== isoc1, Isochorismatase domain-containing protein 1 in Danio rerio ==

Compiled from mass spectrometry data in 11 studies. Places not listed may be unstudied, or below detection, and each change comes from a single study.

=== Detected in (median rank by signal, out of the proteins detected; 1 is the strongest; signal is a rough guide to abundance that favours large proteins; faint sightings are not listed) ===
• brain; no. 280 of 800 (1 study)
• retina; no. 430 of 1300 (1 study)
• PAC2 cells; no. 1100 of 6400 (1 study)
• embryo; no. 1500 of 5700 (2 studies, 1500 to 1600)
• larva; no. 1900 of 6000 (1 study)
• sperm; no. 2400 of 4700 (1 study)
• eye; no. 1900 of 2700 (1 study)
• liver; no. 2800 of 5200 (1 study)
• ventricle; no. 2900 of 5000 (1 study)
• atrium; no. 3400 of 5300 (1 study)
• larval trunk; no. 3800 of 5700 (1 study)